**BT_0685 (Putative Na+/H+ exchanger) in Bacteroides thetaiotaomicron [Q8A9Y0]**

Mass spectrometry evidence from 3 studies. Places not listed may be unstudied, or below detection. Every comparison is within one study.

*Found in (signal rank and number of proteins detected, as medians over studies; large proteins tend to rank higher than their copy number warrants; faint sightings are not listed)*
* cultured cells; no. 1200 of 2200 (1 study)

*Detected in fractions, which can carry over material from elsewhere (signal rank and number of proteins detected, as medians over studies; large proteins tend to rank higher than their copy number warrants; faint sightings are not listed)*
* cultured cells, membranes; no. 460 of 3200 (1 study)

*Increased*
* egg-white protein vs glucose as sole carbon source, in Bacteroides thetaiotaomicron VPI-5482 cultures in minimal medium: 2.5× (n=3)
* mucin vs glucose as sole carbon source, in Bacteroides thetaiotaomicron VPI-5482 cultures in minimal medium: 2.9× (n=3)
* soy protein vs glucose as sole carbon source, in Bacteroides thetaiotaomicron VPI-5482 cultures in minimal medium: 3× (n=3)
* BT1221 (G6PDH) deletion vs wild type, in whole cells of Bacteroides thetaiotaomicron VPI-5482: 3.6× (n=6)
* rokA (glucokinase) deletion vs wild type, in whole cells of Bacteroides thetaiotaomicron VPI-5482: 1.9× (n=5)
* rokA deletion in ppGpp0 background vs ppGpp0 alone, in whole cells of Bacteroides thetaiotaomicron VPI-5482: 2.1× (n=6)

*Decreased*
* bamH deletion vs wild type, in total membrane fraction of Bacteroides thetaiotaomicron VPI-5482 cultured anaerobically in rich medium: 1.7× (n=3)